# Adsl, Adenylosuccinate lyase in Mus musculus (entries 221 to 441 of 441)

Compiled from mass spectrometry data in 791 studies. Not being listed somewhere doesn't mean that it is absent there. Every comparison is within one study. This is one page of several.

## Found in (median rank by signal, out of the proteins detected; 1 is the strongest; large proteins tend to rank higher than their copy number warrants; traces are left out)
  glomerular endothelial cells | no. 1200 of 4000 (1 study)
  back skin | no. 1200 of 3600 (1 study)
  hypothalamus | no. 1500 of 6000 (7 studies, 930 to 2000)
  epididymal white adipose tissue | no. 1400 of 4800 (5 studies, 1100 to 1600)
  sublingual gland | no. 1200 of 3900 (1 study)
  saliva | no. 1100 of 2700 (1 study)
  hippocampal neurons | no. 1700 of 7300 (2 studies, 1600 to 1900)
  lymph node fibroblastic reticular cells | no. 1100 of 2800 (1 study)
  primary neurons | no. 2000 of 9200 (1 study)
  stomach | no. 1800 of 7700 (3 studies, 1200 to 1900)
  pancreatic cancer organoids | no. 1500 of 5100 (1 study)
  liver | no. 1500 of 5100 (81 studies, middle half 1300 to 1800)
  microglia | no. 1600 of 5600 (10 studies, middle half 1100 to 1900)
  jejunum | no. 1600 of 5400 (3 studies, 1300 to 2000)
  LSK hematopoietic stem and progenitor cells | no. 830 of 1500 (1 study)
  alveolar macrophages | no. 1300 of 4000 (1 study)
  metaphase II oocytes | no. 860 of 1600 (1 study)
  EpH4 cells | no. 910 of 1800 (1 study)
  C2C12 myotubes | no. 1300 of 3700 (4 studies, 810 to 2700)
  3T3-L1 adipocytes | no. 1200 of 3000 (1 study)
  monocytic MDSCs | no. 940 of 1900 (1 study)
  primary myoblasts | no. 1500 of 5000 (2 studies, 1100 to 2000)
  cerebrospinal fluid | no. 1200 of 2800 (1 study)
  hepatocytes | no. 1600 of 5400 (4 studies, 800 to 3200)
  muscle stem cells | no. 1700 of 5900 (2 studies, 1600 to 1700)
  podocytes | no. 1600 of 5500 (2 studies, 1400 to 1800)
  bone marrow-derived macrophages (Mus musculus with Mycobacterium avium) | no. 1000 of 2100 (1 study)
  astrocytes | no. 1800 of 6800 (2 studies, 1100 to 2500)
  paw skin | no. 1800 of 6900 (2 studies, 1600 to 2100)
  bone marrow-derived dendritic cells | no. 1200 of 2900 (2 studies, 930 to 1400)
  cortical astrocytes | no. 1800 of 6500 (1 study)
  synovial fluid | no. 990 of 2000 (1 study)
  splenic red pulp macrophages | no. 1800 of 6400 (1 study)
  thalamus | no. 2100 of 8800 (1 study)
  morula | no. 1100 of 2400 (4 studies, 750 to 1600)
  cortical thymic epithelial cells | no. 1200 of 2900 (1 study)
  intestinal epithelial cells | no. 1900 of 7300 (1 study)
  dorsal root ganglion | no. 2000 of 7900 (3 studies, 910 to 2400)
  mixed forebrain culture | no. 1300 of 3300 (1 study)
  brain | no. 1600 of 5100 (41 studies, middle half 1300 to 1900)
  hippocampal graft (Homo sapiens with Mus musculus) | no. 2000 of 7600 (1 study)
  Hoxb8-derived macrophages | no. 1600 of 5100 (2 studies, 1500 to 1800)
  colon absorptive progenitor cells | no. 940 of 1600 (1 study)
  cortex | no. 1500 of 4200 (3 studies, 1400 to 2100)
  cerebral cortex | no. 1600 of 5000 (13 studies, middle half 1500 to 2000)
  intestine | no. 1800 of 6000 (4 studies, 1100 to 4000)
  prostate | no. 1300 of 3100 (2 studies)
  γδT17 cells | no. 1800 of 6100 (1 study)
  circle of Willis | no. 1500 of 4000 (1 study)
  prefrontal cortex | no. 1800 of 5600 (4 studies, 1500 to 2900)
  cerebellum | no. 1500 of 3600 (11 studies, middle half 910 to 1900)
  visceral adipose tissue | no. 2000 of 6400 (2 studies, 1400 to 2500)
  kidney glomerulus | no. 2300 of 8800 (1 study)
  aorta | no. 1600 of 4000 (4 studies, 1000 to 1800)
  suprachiasmatic nucleus | no. 970 of 1500 (1 study)
  RIL-175 cells | no. 1100 of 1900 (1 study)
  GT1-7 cells | no. 1500 of 3700 (1 study)
  dentate gyrus granule cell layer | no. 1600 of 3700 (1 study)
  colon epithelial cells | no. 1900 of 5800 (4 studies, 520 to 3000)
  gonadal white adipocytes | no. 2200 of 7600 (1 study)
  forepaw | no. 1500 of 3500 (1 study)
  corpus callosum | no. 1900 of 5100 (2 studies, 1700 to 2000)
  forearm bone | no. 2100 of 6400 (1 study)
  liver sinusoidal endothelial cells | no. 2200 of 6500 (1 study)
  bone marrow-derived dendritic cells (Mus musculus with Murine coronavirus) | no. 1400 of 2600 (1 study)
  macrophages | no. 2000 of 5500 (2 studies, 1900 to 2000)
  frontal cortex | no. 2000 of 5400 (2 studies, 1700 to 2200)
  mesangial cells | no. 1600 of 3500 (1 study)
  C2C12 myoblasts | no. 1100 of 1700 (1 study)
  granulosa cells | no. 1600 of 3200 (1 study)
  kidney (Mus musculus with Mouse kidney parvovirus) | no. 1300 of 2100 (1 study)
  hippocampus | no. 1800 of 4500 (37 studies, middle half 1400 to 2200)
  pelvis | no. 2200 of 6100 (1 study)
  small intestine epithelium | no. 1900 of 4200 (2 studies, 1700 to 2000)
  abscess interface (Mus musculus with Staphylococcus aureus) | no. 1300 of 2200 (1 study)
  mammary xenograft tumor (Homo sapiens with Mus musculus) | no. 2600 of 8100 (1 study)
  kidney tubules | no. 2200 of 6100 (2 studies, 1800 to 2600)
  medial prefrontal cortex | no. 1400 of 2400 (1 study)
  femur | no. 2300 of 6200 (1 study)
  superior mesenteric artery | no. 1500 of 2400 (1 study)
  lineage-negative bone marrow cells | no. 1900 of 4000 (1 study)
  inhibitory forebrain neurons | no. 1900 of 3800 (1 study)
  cultured hippocampal neurons | no. 2000 of 4400 (1 study)
  gastric epithelial cells | no. 2000 of 4400 (1 study)
  skin | no. 1600 of 2700 (3 studies, 1500 to 1900)
  ventral tegmental area | no. 1800 of 3200 (1 study)
  Purkinje cells | no. 1600 of 2600 (1 study)
  forebrain excitatory neurons | no. 2200 of 4700 (1 study)
  mast cells | no. 2600 of 6600 (1 study)
  brain endothelial cells | no. 2100 of 4300 (5 studies, 1100 to 2200)
  dentate gyrus | no. 2300 of 4700 (1 study)
  hippocampal CA pyramidal cell layer | no. 2000 of 3800 (1 study)
  hepatoma cells | no. 3100 of 8600 (1 study)
  calvaria | no. 2300 of 4600 (1 study)
  intestinal crypts | no. 2400 of 4100 (1 study)
  bone marrow inflammatory monocytes | no. 3300 of 6700 (1 study)
  liver-recruited macrophages | no. 3200 of 4600 (1 study)
  colon epithelium (Mus musculus with Citrobacter rodentium) | no. 4300 of 6300 (1 study)

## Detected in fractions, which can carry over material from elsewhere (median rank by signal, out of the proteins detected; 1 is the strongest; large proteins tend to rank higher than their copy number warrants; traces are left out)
  RAW264.7 cells, phagosomes | no. 53 of 2800 (1 study)
  gastrocnemius muscle, soluble fraction | no. 120 of 4300 (1 study)
  cancer-associated fibroblasts, culture medium | no. 110 of 3400 (1 study)
  skeletal muscle, cytosol | no. 140 of 1500 (1 study)
  C2C12 cells, extracellular vesicles | no. 140 of 540 (1 study)
  MIN6 cells, culture medium | no. 200 of 1100 (1 study)
  MC38 cells, culture medium | no. 300 of 1800 (1 study)
  skeletal muscle, soluble fraction | no. 400 of 3100 (1 study)
  Renca cells, extracellular vesicles | no. 210 of 840 (1 study)
  embryonic stem cells, cytosol | no. 450 of 3300 (1 study)
  mesothelial cells, cytosol | no. 510 of 4200 (1 study)
  pancreatic cancer cells, culture medium | no. 460 of 2800 (1 study)
  MH-S cells, extracellular vesicles | no. 580 of 4300 (1 study)
  lung, nuclear extract | no. 770 of 7400 (1 study)
  bone marrow c-Kit+ cells, culture medium | no. 290 of 1000 (1 study)
  bone marrow neutrophils, neutrophil extracellular traps | no. 620 of 4600 (1 study)
  T-cell blasts, exosomes | no. 530 of 3500 (1 study)
  iKras PDAC cells, OOPS organic phase | no. 500 of 2800 (1 study)
  stem cells, chromatin | no. 620 of 4300 (1 study)
  primary myoblasts, cytoplasm | no. 590 of 3800 (1 study)
  bone marrow, cytoplasm | no. 830 of 7300 (1 study)
  heart, membranes | no. 680 of 4900 (1 study)
  embryonic fibroblasts, cytoplasm | no. 450 of 2000 (1 study)
  retina, membranes | no. 680 of 4200 (1 study)
  heart left ventricle, soluble fraction | no. 680 of 3800 (1 study)
  bone marrow neutrophils, neutrophil extracellular traps (Mus musculus with SFTS virus) | no. 730 of 4200 (1 study)
  small intestinal epithelial cells, cytosol | no. 820 of 4900 (1 study)
  pancreas, soluble fraction | no. 760 of 4000 (1 study)
  brain endothelial cells, culture medium | no. 550 of 2000 (1 study)
  C2C12 cells, cytoplasm | no. 1000 of 6900 (1 study)
  astrocytes, culture medium | no. 750 of 3400 (1 study)
  cortical neurons, membranes | no. 600 of 2100 (1 study)
  cortical cultures, culture medium | no. 660 of 2500 (1 study)
  cortical cultures, culture medium (Mus musculus with Human alphaherpesvirus 1) | no. 680 of 2600 (1 study)
  9091 pancreatic cancer cells, culture medium | no. 700 of 2700 (1 study)
  cerebral cortex, cytosol | no. 1200 of 8200 (1 study)
  hippocampus, cytosol | no. 1200 of 7800 (1 study)
  E0771 LM2 cells, plasma membrane | no. 840 of 3300 (1 study)
  T-cell blasts, T-cell immunological synaptosomes | no. 850 of 3300 (1 study)
  embryonic stem cells, nucleus | no. 950 of 4200 (1 study)
  brain microvessels, microvascular fragments | no. 1400 of 9100 (1 study)
  striatum, synaptosomes | no. 1300 of 7800 (1 study)
  gonadal white adipocytes, culture medium | no. 1300 of 6900 (1 study)
  kidney, nuclear extract | no. 1300 of 7200 (1 study)
  cerebral cortex, synaptoneurosomes | no. 1500 of 8600 (1 study)
  brain, synaptoneurosomes | no. 1100 of 4300 (1 study)
  brain endothelial cells, extracellular vesicles | no. 1200 of 4900 (1 study)
  liver, cytoplasm | no. 1400 of 6600 (1 study)
  small intestinal epithelial cells, membranes | no. 1400 of 6400 (1 study)
  cortical neuron neurites, neurites | no. 1200 of 4500 (1 study)
  liver, nuclear extract | no. 1500 of 6500 (1 study)
  embryonic stem cells, chromatin | no. 1900 of 7900 (1 study)
  cerebral cortex, synaptosomes | no. 2000 of 8100 (1 study)
  cortical neuron soma, soma | no. 1700 of 5800 (1 study)
  bone marrow, membranes | no. 2600 of 8900 (1 study)

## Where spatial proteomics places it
  cytoplasm | liver

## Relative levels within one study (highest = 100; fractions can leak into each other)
  thymus 100, spleen 76, kidney 16, lung 16
  skeletal muscle 100, muscle-tendon junction 87, tendon 43
  BV-2 cells 100, cultured microglia 71, microglia 37
  skeletal muscle 100, bone marrow 32, spleen 32, heart 30, down to liver 11
  dorsal spinal cord 100, sciatic nerve 56, dorsal root ganglion 26, paw skin 24
  fractions of neural stem cells: cytosol 100, whole 52, nucleus 6
  fractions of 4T1 cells: 2800 g pellet 100, large extracellular vesicles 92, blebbisomes 33, small extracellular vesicles 32, down to motile vesicles 16

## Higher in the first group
  5 days after Trypanosoma brucei brucei infection vs before infection, in control Black mice — blood plasma of C57BL/6 (Black) mice — 3.8× (n=4)
  5 days after Trypanosoma brucei brucei infection vs before infection, in haptoglobin-knockout mice — blood plasma of haptoglobin-knockout mice — 3.7× (n=4)
  leukemia with heterozygous mutant IL7R vs control pro/pre-B cells — sorted CD45-intermediate B220-intermediate IgM-negative pro- and pre-B cell precursors from bone marrow of mice — 1.5× (n=3)
  leukemia with homozygous mutant IL7R vs control pro/pre-B cells — sorted CD45-intermediate B220-intermediate IgM-negative pro- and pre-B cell precursors from bone marrow of mice — 1.9× (n=3)
  DSS colitis day 80 vs healthy — decellularized extracellular matrix of colon from mice — quantified only in DSS day 80 (n=5)
  day 3 vs day 0 of reprogramming, wild-type — mouse embryonic fibroblasts and early iPSC colonies during reprogramming with Yamanaka factors — 2.3× (n=3)
  day 3 vs day 0 of reprogramming, CYLD-deficient — mouse embryonic fibroblasts and early iPSC colonies during reprogramming with Yamanaka factors — 1.9× (n=3)
  48 h of epiblast-like cell induction vs untreated — mouse embryonic stem cells (E14TG2a) differentiated towards epiblast-like cells — 1.5× (n=4)
  72 h of epiblast-like cell induction vs untreated — mouse embryonic stem cells (E14TG2a) differentiated towards epiblast-like cells — 1.7× (n=4)
  heterozygous Chchd10 mutant knock-in vs wild type — heart tissue of mice — 1.4× (n=4)
  hepatocyte-specific Atg7 knockout vs control — cytoplasmic fraction of livers from 3-month-old C57BL/6 mice — 2×
  hepatocyte Atg7 knockout with p62 S351A vs control — cytoplasmic fraction of livers from 3-month-old C57BL/6 mice — 1.6×
  lean-mouse adipocyte EVs (ultracentrifugation) vs vehicle — SILAC heavy-labelled mouse MIN6 insulinoma cells — 1.7× (n=4)
  obese-mouse adipocyte EVs (ultracentrifugation) vs vehicle — SILAC heavy-labelled mouse MIN6 insulinoma cells — 1.7× (n=4)
  4F mini-oocytes (day 21) vs in vivo fully grown oocytes — oocyte-like cells (mini-oocytes) induced in culture from mouse embryonic stem cells vs fully grown oocytes collected from ovaries of mice — 2.2× (n=3)
  8F mini-oocytes (day 21) vs in vivo fully grown oocytes — oocyte-like cells (mini-oocytes) induced in culture from mouse embryonic stem cells vs fully grown oocytes collected from ovaries of mice — 1.6× (n=3)
  DMXAA (4 h) vs DMSO — serum-free conditioned medium of mouse RAW264.7 macrophage cells — 2.3× (n=3)

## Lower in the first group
  trametinib plus nintedanib (7 days) vs untreated — secreted proteins in concentrated culture supernatant of mouse 9091 pancreatic cancer cells — 1.5× (n=3)
  high-fat diet vs regular chow diet, 6 months — aorta of Ldlr-deficient mice — 2.6× (n=4)
  blastocyst vs full-grown oocyte — blastocysts from C57BL/6J female x PWK/PhJ male mice, cultured in vitro from 8-cell embryos vs full-grown oocytes of C57BL/6J female mice — 2.5× (n=2)
  adenine-induced chronic kidney disease vs control diet, both vehicle-treated — blood serum of adult male C57BL/6JCrl mice — 1.9× (n=5)
  wild-type C. rodentium-attached cells (6 dpi) vs uninfected — EpCAM+ colonic epithelial cells sorted from distal colon of C57BL/6 mice — 2.4× (n=3)
  CRM12 C. rodentium-attached cells (6 dpi) vs uninfected — EpCAM+ colonic epithelial cells sorted from distal colon of C57BL/6 mice — 2.6× (n=3)
  C. rodentium-attached vs non-attached cells, wild-type infection at 6 dpi — EpCAM+ colonic epithelial cells sorted from distal colon of C57BL/6 mice — 1.6× (n=3)
  C. rodentium-attached vs non-attached cells, CRM12 infection at 6 dpi — EpCAM+ colonic epithelial cells sorted from distal colon of C57BL/6 mice — 1.7× (n=3)
  CYLD-deficient vs wild-type, day 3 of reprogramming — mouse embryonic fibroblasts and early iPSC colonies during reprogramming with Yamanaka factors — 2.6× (n=3)
  CYLD-deficient vs wild-type, day 4 of reprogramming — mouse embryonic fibroblasts and early iPSC colonies during reprogramming with Yamanaka factors — 2.4× (n=3)
  Lonp1 siRNA knockdown (48 h) vs non-targeting siRNA — immortalized mouse embryonic fibroblasts — 1.6× (n=3)
  Clpp knockout plus Lonp1 knockdown vs control — immortalized mouse embryonic fibroblasts — 1.5× (n=3)
  Lonp1 siRNA knockdown vs non-targeting siRNA, both in Clpp knockout cells — immortalized mouse embryonic fibroblasts — 1.6× (n=3)
  4 weeks high-fat diet then 4 weeks chow vs 8 weeks regular chow — epididymal visceral white adipose tissue of mice — 1.6× (n=5)
  COX10 knockout vs wild type — gastrocnemius muscle of adult male mice — 1.6× (n=3)
  Rbm20-R636Q homozygous (DCM) vs wild type, both given PBS — hearts of mice — 1.4× (n=4)
  wild-type Citrobacter rodentium infection vs uninfected — intestinal epithelial cells isolated from the colon of mice — 1.8× (n=2)
  MYC-driven hepatocellular carcinoma (MYC on) vs normal liver (MYC off) — liver of LAP-tTA/tetO-MYC mice — 1.7× (n=9)
  high-fat diet steatosis vs control diet — extracellular vesicles secreted from mouse liver — 4.4× (n=10)
  p62 T352A knock-in vs p62 wild type, both with hepatocyte Atg7 knockout — cytoplasmic fraction of livers from 3-month-old C57BL/6 mice — 1.7×
  osmotic stress (sucrose 450 mosm/L, 24 h) vs control medium, both mock transfected — mouse embryonic fibroblast (MEF) cells — 1.5× (n=5)
  osmotic stress (sucrose 450 mosm/L, 24 h) vs control medium, both Bpgm knockdown — mouse embryonic fibroblast (MEF) cells — 1.5× (n=5)
  tirapazamine-resistant subline (kept in 5 µM tirapazamine) vs parental line — mouse MH22a hepatoma cells — 1.4× (n=3)
  E15.5 vs E14 — neocortex lysate of CD-1 mice — 2.9× (n=3)
  Pkp2 conditional knockout vs control — right ventricle of mice — 1.4× (n=5)
  NHWD870 (4 mg/kg, 3 weeks) vs untreated — testis of six-week-old male C57 mice — 1.4× (n=3)

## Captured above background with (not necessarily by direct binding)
  HA-FLAG-CCNF pull-down vs HA-FLAG-TBC1D7 pull-down — anti-HA pull-downs from mouse N2a cells stably expressing HA-FLAG-tagged proteins — 2.5× (n=3)

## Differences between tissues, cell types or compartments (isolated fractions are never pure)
  MoVes vs small EVs — extracellular vesicles from mouse 4T1 breast cancer cells — 1.9× lower (n=3)
  MoVes vs large EVs — extracellular vesicles from mouse 4T1 breast cancer cells — 6.9× lower (n=3)
  brain capillary fraction vs whole brain lysate — Mus musculus — 3.3× lower (n=4)
  dentate gyrus granule cells vs CA pyramidal cells — Mus musculus — 1.7× higher (n=2)
  dorsal spinal cord vs dorsal root ganglia — Mus musculus — 3.8× higher (n=6)
  heart vs skeletal muscle — Mus musculus — 1.8× lower (n=4)
  lung vs liver, ZT7 — Mus musculus nuclear extract — 1.6× higher (n=3)
  mesangial cells vs endothelial cells — Mus musculus — 1.7× lower (n=5)
  nucleus vs whole cell input — mouse neural stem cells — 9.5× lower (n=4)
  nucleus vs cytosol — mouse neural stem cells — 19× lower (n=4)
  right atrium vs right ventricle — heart tissue of mice — 1.6× lower (n=3)
  epithelial cell-enriched fraction vs whole jejunum tissue — Mus musculus — 2× lower (n=9)
  TIS vs parental cell lysate — Mus musculus T-cell blasts — 1.6× lower (n=3)
  telencephalon vs cerebellum — Mus musculus — 1.3× lower (n=4)
  tendon vs central muscle — soleus muscle of mice, dissected into parts — 2.4× lower (n=4)
  tendon vs muscle-tendon junction — soleus muscle of mice, dissected into parts — 2.2× lower (n=4)